Proximity partners of PX-domain-deleted Tks5 (BioID) in human MDA-MB-231 breast cancer cells

Tks5 (SH3PXD2A) is an invadopodia scaffold protein whose PX domain binds PI(3,4)P2 and targets it to the membrane. A Tks5 variant lacking the PX domain, which stays in the cytoplasm and does not reach invadopodia, was fused to the biotin ligase BirA* and stably expressed in MDA-MB-231 breast cancer cells grown on gelatin with biotin. Biotinylated neighbours were captured on avidin beads and compared with captures from cells expressing BirA* alone, revealing partners that can associate with Tks5 before its recruitment to invadopodia.

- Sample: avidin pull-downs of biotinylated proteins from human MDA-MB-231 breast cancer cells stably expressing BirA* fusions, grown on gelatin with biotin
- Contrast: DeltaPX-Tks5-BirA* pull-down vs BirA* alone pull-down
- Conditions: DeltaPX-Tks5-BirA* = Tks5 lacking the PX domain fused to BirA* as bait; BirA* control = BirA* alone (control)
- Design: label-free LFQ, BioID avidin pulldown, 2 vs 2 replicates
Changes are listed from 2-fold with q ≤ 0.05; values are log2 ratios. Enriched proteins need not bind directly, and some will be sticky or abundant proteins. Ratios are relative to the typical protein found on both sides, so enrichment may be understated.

Of 851 proteins tested, 47 were enriched.

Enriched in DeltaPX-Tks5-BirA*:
symbol	name	log2_ratio
CTTN	Src substrate cortactin	+7.7
MRE11	Double-strand break repair protein MRE11	+7.2
DPYSL3	Dihydropyrimidinase-related protein 3	+3.7
ELP4	Elongator complex protein 4	+3.5
IGF2BP2	Insulin-like growth factor 2 mRNA-binding protein 2	+2.8
ELP5	Elongator complex protein 5	+2.7
YWHAG	14-3-3 protein gamma	+2.7
MAP4	Microtubule-associated protein 4	+2.7
TJP1	Tight junction protein 1	+2.6
NAP1L1/NAP1L4	Nucleosome assembly protein 1-like 1	+2.1
RTN4	Reticulon-4	+2.0
YWHAB	14-3-3 protein beta/alpha	+2.0
YWHAE	14-3-3 protein epsilon	+1.9
TJP2	Tight junction protein 2	+1.9
PDLIM1	PDZ and LIM domain protein 1	+1.9
ELP6	Elongator complex protein 6	+1.8
HSPA1B/HSPA1A	Heat shock 70 kDa protein 1B	+1.6
BCAR3	Breast cancer anti-estrogen resistance protein 3	+1.6
TKT	Transketolase	+1.6
PXN	Paxillin	+1.5
LIMA1	LIM domain and actin-binding protein 1	+1.5
ZNF638	Zinc finger protein 638	+1.5
YWHAZ	14-3-3 protein zeta/delta	+1.5
ZYX	Zyxin	+1.4
NASP	Nuclear autoantigenic sperm protein	+1.4
PRPS2	Ribose-phosphate pyrophosphokinase 2	+1.3
AHNAK	Neuroblast differentiation-associated protein AHNAK	+1.3
ANXA2/ANXA2P2	Annexin A2	+1.2
CCT8	T-complex protein 1 subunit theta	+1.2
PDLIM5	PDZ and LIM domain protein 5	+1.2
EIF2S3/EIF2S3B	Eukaryotic translation initiation factor 2 subunit 3	+1.2
CMPK1	UMP-CMP kinase	+1.1
ANXA1	Annexin A1	+1.1
RPIA	Ribose-5-phosphate isomerase	+1.1
HSP90AB2P	Putative heat shock protein HSP 90-beta 2	+1.1
DNMBP	Dynamin-binding protein	+1.1
ERBIN	Erbin	+1.1
VARS1	Valine--tRNA ligase	+1.0
RBBP4	Histone-binding protein RBBP4	+1.0
SCYL2	SCY1-like protein 2	+1.0
G3BP1	Ras GTPase-activating protein-binding protein 1	+1.0
HUWE1	E3 ubiquitin-protein ligase HUWE1	+1.0

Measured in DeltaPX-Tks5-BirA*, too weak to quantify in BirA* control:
symbol	protein_name	replicates_detected
CD2AP	CD2-associated protein	2/2
SMARCE1	SWI/SNF-related matrix-associated actin-dependent regulator of chromatin subfamily E member 1	2/2
FNBP1	Formin-binding protein 1	2/2
ZBTB33	Transcriptional regulator Kaiso	2/2
JMJD1C	Probable JmjC domain-containing histone demethylation protein 2C	2/2

Cortactin, CD2AP and FNBP1 are enriched with this cytoplasmic bait, as are several 14-3-3 isoforms (gamma, beta, epsilon, zeta) and focal-adhesion LIM proteins such as zyxin, PDLIM1 and LIMA1. Three subunits of the Elongator complex (ELP4, ELP5, ELP6) are also enriched, and some nuclear proteins such as SMARCE1, ZBTB33 and JMJD1C are detected with this bait but not in the BirA*-alone control. The bait and control lines are separate stable clones, and enrichment reflects proximity labelling rather than cellular abundance.